tnca Zmp:0000000846 in Danio rerio [E7EZJ2]

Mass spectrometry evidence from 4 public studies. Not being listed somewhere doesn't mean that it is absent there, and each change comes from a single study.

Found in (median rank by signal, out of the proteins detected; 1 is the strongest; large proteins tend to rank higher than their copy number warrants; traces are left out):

gastrointestinal tract [no. 62 of 1700 (1 study)]
larva [no. 1500 of 6000 (1 study)]
embryo [no. 890 of 1500 (1 study)]
larval trunk [no. 2100 of 5700 (1 study)]